Ribonuclease T(2) (LOC100815624), Glycine max

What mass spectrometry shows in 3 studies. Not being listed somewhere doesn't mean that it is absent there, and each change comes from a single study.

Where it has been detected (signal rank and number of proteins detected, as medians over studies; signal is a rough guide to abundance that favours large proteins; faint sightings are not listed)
• root  rank 2000 of 5500 (1 study)
• leaf  rank 2200 of 4500 (2 studies, 860 to 3500)

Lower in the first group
• roots including hypocotyl of 4-day-old soybean seedlings, flooding-tolerant mutant line | flooding (2 days) vs non-flooded, in mutant line | 1.5× (n=3)